## Daphnia magna APZ42_033818 Dihydropyrimidinase-related protein

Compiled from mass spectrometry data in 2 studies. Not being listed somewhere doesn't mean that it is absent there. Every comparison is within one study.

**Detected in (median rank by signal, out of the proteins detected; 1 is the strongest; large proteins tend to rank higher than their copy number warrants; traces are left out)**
  whole organism — #570 of 2300 (1 study)
  whole body — #1100 of 4400 (1 study)
  gut — #2900 of 5000 (1 study)